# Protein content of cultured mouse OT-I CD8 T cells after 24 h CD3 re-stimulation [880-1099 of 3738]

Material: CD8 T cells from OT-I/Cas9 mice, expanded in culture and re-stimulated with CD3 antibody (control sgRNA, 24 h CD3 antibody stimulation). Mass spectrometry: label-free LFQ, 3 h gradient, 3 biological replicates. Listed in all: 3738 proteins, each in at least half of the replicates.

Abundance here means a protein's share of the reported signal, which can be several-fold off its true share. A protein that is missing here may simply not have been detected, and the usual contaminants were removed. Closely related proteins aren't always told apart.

* Arginine and glutamate-rich protein 1 (Arglu1) [Q3UL36]	150 ppm
* Cytochrome c oxidase subunit 5B, mitochondrial (Cox5b) [P19536]	150 ppm
* Endoplasmic reticulum resident protein 29 (Erp29) [P57759]	150 ppm
* Transcriptional repressor p66 alpha (Gatad2a) [Q8CHY6]	150 ppm
* GTPase IMAP family member 8 (Gimap8) [Q75N62]	140 ppm
* Vesicle-fusing ATPase (Nsf) [P46460]	140 ppm
* NudC domain-containing protein 2 (Nudcd2) [Q9CQ48]	140 ppm
* Dolichyl-diphosphooligosaccharide--protein glycosyltransferase 48 kDa subunit (Ddost) [O54734]	140 ppm
* Catalase (Cat) [P24270]	140 ppm
* Proto-oncogene c-Rel (Rel) [P15307]	140 ppm
* Dual specificity mitogen-activated protein kinase kinase 1 (Map2k1) [P31938]	140 ppm
* ATP synthase F(1) complex subunit gamma, mitochondrial (Atp5f1c) [Q91VR2]	140 ppm
* Isopentenyl-diphosphate Delta-isomerase 1 (Idi1) [P58044]	140 ppm
* N-alpha-acetyltransferase 10 (Naa10) [Q9QY36]	140 ppm
* Signal recognition particle subunit SRP54 (Srp54) [P14576]	140 ppm
* Lamin-B2 (Lmnb2) [P21619]	140 ppm
* Sorting nexin-2 (Snx2) [Q9CWK8]	140 ppm
* 2'-5'-oligoadenylate synthase 3 (Oas3) [Q8VI93]	140 ppm
* Stomatin-like protein 2, mitochondrial (Stoml2) [Q99JB2]	140 ppm
* Myc box-dependent-interacting protein 1 (Bin1) [O08539]	140 ppm
* Hypoxanthine-guanine phosphoribosyltransferase (Hprt1) [P00493]	140 ppm
* Sequestosome-1 (Sqstm1) [Q64337]	140 ppm
* Sorting nexin-3 (Snx3) [O70492]	140 ppm
* Pescadillo homolog (Pes1) [Q9EQ61]	140 ppm
* Serine/threonine-protein phosphatase PP1-alpha catalytic subunit (Ppp1ca) [P62137]	140 ppm
* Guanine nucleotide-binding protein G(I)/G(S)/G(O) subunit gamma-2 (Gng2) [P63213]	140 ppm
* Guanylate-binding protein 3 (Gbp3) [Q61107]	140 ppm
* Constitutive coactivator of PPAR-gamma-like protein 1 (FAM120A) [Q6A0A9]	140 ppm
* Coatomer subunit beta' (Copb2) [O55029]	140 ppm
* Cullin-associated NEDD8-dissociated protein 1 (Cand1) [Q6ZQ38]	140 ppm
* Heterogeneous nuclear ribonucleoprotein H2 (Hnrnph2) [P70333]	140 ppm
* Poly [ADP-ribose] polymerase 1 (Parp1) [P11103]	140 ppm
* Small ribosomal subunit protein eS27-like (Rps27l) [Q6ZWY3]	140 ppm
* Coatomer subunit beta (Copb1) [Q9JIF7]	140 ppm
* Fermitin family homolog 3 (Fermt3) [Q8K1B8]	140 ppm
* Ubiquitin thioesterase otulin (Otulin) [Q3UCV8]	140 ppm
* Protein ERGIC-53 (Lman1) [Q9D0F3]	140 ppm
* Glycerol-3-phosphate dehydrogenase, mitochondrial (Gpd2) [Q64521]	140 ppm
* Annexin A11 (Anxa11) [P97384]	140 ppm
* Single-stranded DNA-binding protein, mitochondrial (Ssbp1) [Q9CYR0]	140 ppm
* Ubiquitin carboxyl-terminal hydrolase isozyme L3 (Uchl3) [Q9JKB1]	140 ppm
* Vacuolar protein sorting-associated protein 4B (Vps4b) [P46467]	140 ppm
* Serine-threonine kinase receptor-associated protein (Strap) [Q9Z1Z2]	140 ppm
* Splicing factor 3B subunit 3 (Sf3b3) [Q921M3]	140 ppm
* Proteasome subunit beta type-1 (Psmb1) [O09061]	130 ppm
* Mitotic spindle assembly checkpoint protein MAD1 (Mad1l1) [Q9WTX8]	130 ppm
* WD repeat-containing protein 43 (Wdr43) [Q6ZQL4]	130 ppm
* Thioredoxin reductase 1, cytoplasmic (Txnrd1) [Q9JMH6]	130 ppm
* Glutaredoxin-3 (Glrx3) [Q9CQM9]	130 ppm
* AP-2 complex subunit beta (Ap2b1) [Q9DBG3]	130 ppm
* F-actin-capping protein subunit alpha-2 (Capza2) [P47754]	130 ppm
* Peptidyl-prolyl cis-trans isomerase FKBP2 (Fkbp2) [P45878]	130 ppm
* Dynamin-1-like protein (Dnm1l) [Q8K1M6]	130 ppm
* U4/U6.U5 tri-snRNP-associated protein 1 (Sart1) [Q9Z315]	130 ppm
* U4/U6 small nuclear ribonucleoprotein Prp31 (Prpf31) [Q8CCF0]	130 ppm
* Guanine nucleotide-binding protein G(I)/G(S)/G(T) subunit beta-2 (Gnb2) [P62880]	130 ppm
* Proteasome subunit beta type-6 (Psmb6) [Q60692]	130 ppm
* NADH-ubiquinone oxidoreductase 75 kDa subunit, mitochondrial (Ndufs1) [Q91VD9]	130 ppm
* E3 ubiquitin-protein ligase HECTD1 (Hectd1) [Q69ZR2]	130 ppm
* N-alpha-acetyltransferase 50 (Naa50) [Q6PGB6]	130 ppm
* Long-chain-fatty-acid--CoA ligase 4 (Acsl4) [Q9QUJ7]	130 ppm
* Signal recognition particle receptor subunit beta (Srprb) [P47758]	130 ppm
* Splicing factor 3B subunit 5 (Sf3b5) [Q923D4]	130 ppm
* Dynamin-2 (Dnm2) [P39054]	130 ppm
* Septin-6 (Septin6) [Q9R1T4]	130 ppm
* Acetyl-CoA acetyltransferase, cytosolic (Acat2) [Q8CAY6]	130 ppm
* WW domain-binding protein 11 (Wbp11) [Q923D5]	130 ppm
* DNA-directed RNA polymerase II subunit RPB1 (Polr2a) [P08775]	130 ppm
* Ribosome biogenesis protein BOP1 (Bop1) [P97452]	130 ppm
* Dedicator of cytokinesis protein 8 (Dock8) [Q8C147]	130 ppm
* Serine/arginine repetitive matrix protein 1 (Srrm1) [Q52KI8]	130 ppm
* Acidic leucine-rich nuclear phosphoprotein 32 family member E (Anp32e) [P97822]	130 ppm
* Peptidyl-prolyl cis-trans isomerase FKBP8 (Fkbp8) [O35465]	130 ppm
* RNA-binding protein 10 (Rbm10) [Q99KG3]	130 ppm
* Espin (Espn) [Q9ET47]	130 ppm
* E3 ubiquitin-protein ligase HUWE1 (Huwe1) [Q7TMY8]	130 ppm
* Endoplasmic reticulum aminopeptidase 1 (Erap1) [Q9EQH2]	130 ppm
* Pleckstrin (Plek) [Q9JHK5]	130 ppm
* Protein canopy homolog 2 (Cnpy2) [Q9QXT0]	130 ppm
* Serine/threonine-protein phosphatase 2A catalytic subunit beta isoform (Ppp2cb) [P62715]	130 ppm
* ATP-dependent 6-phosphofructokinase, liver type (Pfkl) [P12382]	130 ppm
* Kinectin (Ktn1) [Q61595]	130 ppm
* Phosphoglucomutase-1 (Pgm1) [Q9D0F9]	130 ppm
* Embigin (Emb) [P21995]	130 ppm
* RNA-binding protein 28 (Rbm28) [Q8CGC6]	130 ppm
* V-type proton ATPase subunit G 1 (Atp6v1g1) [Q9CR51]	120 ppm
* Spermidine synthase (Srm) [Q64674]	120 ppm
* Protein transport protein Sec31A (Sec31a) [Q3UPL0]	120 ppm
* DNA repair nuclease/redox regulator APEX1 (Apex1) [P28352]	120 ppm
* Small nuclear ribonucleoprotein Sm D1 (Snrpd1) [P62315]	120 ppm
* Tryptophan--tRNA ligase, cytoplasmic (Wars1) [P32921]	120 ppm
* Sorcin (Sri) [Q6P069]	120 ppm
* Mitotic checkpoint protein BUB3 (Bub3) [Q9WVA3]	120 ppm
* Small nuclear ribonucleoprotein F (Snrpf) [P62307]	120 ppm
* ADP/ATP translocase 1 (Slc25a4) [P48962]	120 ppm
* Ribonucleoprotein PTB-binding 1 (Raver1) [Q9CW46]	120 ppm
* Nucleolar GTP-binding protein 2 (Gnl2) [Q99LH1]	120 ppm
* Regulator of chromosome condensation (Rcc1) [Q8VE37]	120 ppm
* Costars family protein ABRACL (Abracl) [Q4KML4]	120 ppm
* Serine/threonine-protein kinase TAO3 (Taok3) [Q8BYC6]	120 ppm
* Small glutamine-rich tetratricopeptide repeat-containing protein alpha (Sgta) [Q8BJU0]	120 ppm
* Pre-mRNA-splicing factor RBM22 (Rbm22) [Q8BHS3]	120 ppm
* Ras-related protein Rab-10 (Rab10) [P61027]	120 ppm
* Transmembrane emp24 domain-containing protein 10 (Tmed10) [Q9D1D4]	120 ppm
* Nuclear pore complex protein Nup50 (Nup50) [Q9JIH2]	120 ppm
* RNA-binding protein FXR1 (Fxr1) [Q61584]	120 ppm
* ATP synthase peripheral stalk subunit F6, mitochondrial (Atp5pf) [P97450]	120 ppm
* Heat shock 70 kDa protein 14 (Hspa14) [Q99M31]	120 ppm
* Isoleucine--tRNA ligase, cytoplasmic (Iars1) [Q8BU30]	120 ppm
* Tax1-binding protein 1 homolog (Tax1bp1) [Q3UKC1]	120 ppm
* Peptidyl-prolyl cis-trans isomerase-like 1 (Ppil1) [Q9D0W5]	120 ppm
* H/ACA ribonucleoprotein complex subunit 2 (Nhp2) [Q9CRB2]	120 ppm
* Polymerase delta-interacting protein 3 (Poldip3) [Q8BG81]	120 ppm
* SWI/SNF-related matrix-associated actin-dependent regulator of chromatin subfamily E member 1 (Smarce1) [O54941]	120 ppm
* Ras-related C3 botulinum toxin substrate 1 (Rac1) [P63001]	120 ppm
* mRNA export factor (Rae1) [Q8C570]	120 ppm
* Leucine-rich repeat-containing protein 47 (Lrrc47) [Q505F5]	120 ppm
* SWI/SNF-related matrix-associated actin-dependent regulator of chromatin subfamily A member 4 (Smarca4) [Q3TKT4]	120 ppm
* Ribose-phosphate pyrophosphokinase 1 (Prps1) [Q9D7G0]	120 ppm
* CTP synthase 1 (Ctps1) [P70698]	120 ppm
* Amyloid beta A4 precursor protein-binding family B member 1-interacting protein (Apbb1ip) [Q8R5A3]	120 ppm
* Apoptosis regulator BAX (Bax) [Q07813]	120 ppm
* Craniofacial development protein 1 (Cfdp1) [O88271]	120 ppm
* Ubiquilin-1 (Ubqln1) [Q8R317]	120 ppm
* U2 small nuclear ribonucleoprotein B'' (Snrpb2) [Q9CQI7]	120 ppm
* SWI/SNF complex subunit SMARCC2 (Smarcc2) [Q6PDG5]	120 ppm
* Trifunctional enzyme subunit beta, mitochondrial (Hadhb) [Q99JY0]	120 ppm
* Serine/threonine-protein kinase 4 (Stk4) [Q9JI11]	120 ppm
* Stalled ribosome sensor GCN1 (Gcn1) [E9PVA8]	120 ppm
* Phenylalanine--tRNA ligase beta subunit (Farsb) [Q9WUA2]	120 ppm
* SAM and SH3 domain-containing protein 3 (Sash3) [Q8K352]	120 ppm
* Inositol monophosphatase 1 (Impa1) [O55023]	120 ppm
* Programmed cell death protein 10 (Pdcd10) [Q8VE70]	120 ppm
* V-type proton ATPase subunit B, brain isoform (Atp6v1b2) [P62814]	120 ppm
* 26S proteasome non-ATPase regulatory subunit 9 (Psmd9) [Q9CR00]	120 ppm
* Chromobox protein homolog 5 (Cbx5) [Q61686]	120 ppm
* Elongin-C (Eloc) [P83940]	120 ppm
* Paraspeckle component 1 (Pspc1) [Q8R326]	120 ppm
* Transcriptional regulator protein Pur-beta (Purb) [O35295]	120 ppm
* Apoptosis inhibitor 5 (Api5) [O35841]	120 ppm
* Rho-associated protein kinase 1 (Rock1) [P70335]	120 ppm
* Splicing factor 45 (Rbm17) [Q8JZX4]	120 ppm
* Outer mitochondrial transmembrane helix translocase (Atad1) [Q9D5T0]	120 ppm
* Transcription factor BTF3 (Btf3) [Q64152]	120 ppm
* Sterol carrier protein 2 (Scp2) [P32020]	110 ppm
* Runt-related transcription factor 3 (Runx3) [Q64131]	110 ppm
* Heat shock protein 75 kDa, mitochondrial (Trap1) [Q9CQN1]	110 ppm
* Nuclear pore complex protein Nup93 (Nup93) [Q8BJ71]	110 ppm
* Signal recognition particle subunit SRP68 (Srp68) [Q8BMA6]	110 ppm
* NEDD8-conjugating enzyme Ubc12 (Ube2m) [P61082]	110 ppm
* Protein FAM162A (Fam162a) [Q9D6U8]	110 ppm
* Transcriptional activator protein Pur-alpha (Pura) [P42669]	110 ppm
* Cysteine--tRNA ligase, cytoplasmic (Cars1) [Q9ER72]	110 ppm
* Zinc finger protein ZPR1 (Zpr1) [Q62384]	110 ppm
* Glia-derived nexin (Serpine2) [Q07235]	110 ppm
* Serine/threonine-protein kinase VRK1 (Vrk1) [Q80X41]	110 ppm
* PHD finger protein 6 (Phf6) [Q9D4J7]	110 ppm
* 3-ketoacyl-CoA thiolase, mitochondrial (Acaa2) [Q8BWT1]	110 ppm
* RNA-binding protein 39 (Rbm39) [Q8VH51]	110 ppm
* V-type proton ATPase subunit E 1 (Atp6v1e1) [P50518]	110 ppm
* U1 small nuclear ribonucleoprotein A (Snrpa) [Q62189]	110 ppm
* Ras-related protein Rab-7a (Rab7a) [P51150]	110 ppm
* Prefoldin subunit 5 (Pfdn5) [Q9WU28]	110 ppm
* Importin subunit alpha-1 (Kpna2) [P52293]	110 ppm
* Zinc finger CCCH domain-containing protein 11A (Zc3h11a) [Q6NZF1]	110 ppm
* 26S proteasome non-ATPase regulatory subunit 13 (Psmd13) [Q9WVJ2]	110 ppm
* Coronin-1B (Coro1b) [Q9WUM3]	110 ppm
* Partner of Y14 and mago (Pym1) [Q8CHP5]	110 ppm
* Glyoxalase domain-containing protein 4 (Glod4) [Q9CPV4]	110 ppm
* Eukaryotic translation initiation factor 3 subunit L (Eif3l) [Q8QZY1]	110 ppm
* Phospholipase A-2-activating protein (Plaa) [P27612]	110 ppm
* AT-rich interactive domain-containing protein 1A (Arid1a) [A2BH40]	110 ppm
* A-kinase anchor protein 8 (Akap8) [Q9DBR0]	110 ppm
* Eukaryotic translation initiation factor 4E (Eif4e) [P63073]	110 ppm
* H-2 class I histocompatibility antigen, Q7 alpha chain (H2-Q7/H2-Q9) [P14429]	110 ppm
* Multifunctional methyltransferase subunit TRM112-like protein (Trmt112) [Q9DCG9]	110 ppm
* Methionine aminopeptidase 2 (Metap2) [O08663]	110 ppm
* MYG1 exonuclease (Myg1) [Q9JK81]	110 ppm
* Cathepsin D (Ctsd) [P18242]	110 ppm
* Protein transport protein Sec23B (Sec23b) [Q9D662]	110 ppm
* Apoptosis-inducing factor 1, mitochondrial (Aifm1) [Q9Z0X1]	110 ppm
* Dedicator of cytokinesis protein 10 (Dock10) [Q8BZN6]	110 ppm
* Insulin-like growth factor 2 mRNA-binding protein 3 (Igf2bp3) [Q9CPN8]	110 ppm
* SRA stem-loop-interacting RNA-binding protein, mitochondrial (Slirp) [Q9D8T7]	110 ppm
* Glucose-6-phosphate 1-dehydrogenase X (G6pdx) [Q00612]	110 ppm
* Ganglioside GM2 activator (Gm2a) [Q60648]	110 ppm
* Prosaposin (Psap) [Q61207]	110 ppm
* Coiled-coil domain-containing protein 93 (Ccdc93) [Q7TQK5]	110 ppm
* ATP synthase F(0) complex subunit f, mitochondrial (Atp5mf) [P56135]	110 ppm
* Tumor protein D54 (Tpd52l2) [Q9CYZ2]	110 ppm
* 5'(3')-deoxyribonucleotidase, cytosolic type (Nt5c) [Q9JM14]	110 ppm
* Sideroflexin-1 (Sfxn1) [Q99JR1]	110 ppm
* Large proline-rich protein BAG6 (Bag6) [Q9Z1R2]	110 ppm
* Lymphocyte antigen 6C2 (Ly6c2) [P0CW03]	110 ppm
* Eukaryotic translation initiation factor 6 (Eif6) [O55135]	110 ppm
* Peptidyl-prolyl cis-trans isomerase F, mitochondrial (Ppif) [Q99KR7]	100 ppm
* Receptor expression-enhancing protein 5 (Reep5) [Q60870]	100 ppm
* ADP-ribosylation factor GTPase-activating protein 2 (Arfgap2) [Q99K28]	100 ppm
* SUMO-conjugating enzyme UBC9 (Ube2i) [P63280]	100 ppm
* RRP12-like protein (Rrp12) [Q6P5B0]	100 ppm
* Very-long-chain enoyl-CoA reductase (Tecr) [Q9CY27]	100 ppm
* 4-trimethylaminobutyraldehyde dehydrogenase (Aldh9a1) [Q9JLJ2]	100 ppm
* Calpain small subunit 1 (Capns1) [O88456]	100 ppm
* Actin nucleation-promoting factor WAS (Was) [P70315]	100 ppm
* SUZ RNA-binding domain-containing (Szrd1) [Q6NXN1]	100 ppm
* ESF1 homolog (Esf1) [Q3V1V3]	100 ppm
* WD repeat-containing protein 74 (Wdr74) [Q8VCG3]	100 ppm
* Transcription elongation factor SPT6 (Supt6h) [Q62383]	100 ppm
* Pyruvate dehydrogenase E1 component subunit beta, mitochondrial (Pdhb) [Q9D051]	100 ppm
* ATP-dependent RNA helicase DDX24 (Ddx24) [Q9ESV0]	100 ppm
* AH receptor-interacting protein (Aip) [O08915]	100 ppm
* cAMP-regulated phosphoprotein 19 (Arpp19) [P56212]	100 ppm
* Perilipin-3 (Plin3) [Q9DBG5]	100 ppm
* Small ubiquitin-related modifier 1 (Sumo1) [P63166]	100 ppm
* RNA-binding protein with serine-rich domain 1 (Rnps1) [Q99M28]	100 ppm
* Oligoribonuclease, mitochondrial (Rexo2) [Q9D8S4]	100 ppm
* Zinc finger CCCH domain-containing protein 15 (Zc3h15) [Q3TIV5]	100 ppm
* NADH dehydrogenase [ubiquinone] 1 alpha subcomplex subunit 2 (Ndufa2) [Q9CQ75]	100 ppm
* Coiled-coil domain-containing protein 124 (Ccdc124) [Q9D8X2]	100 ppm
* Striatin-4 (Strn4) [P58404]	100 ppm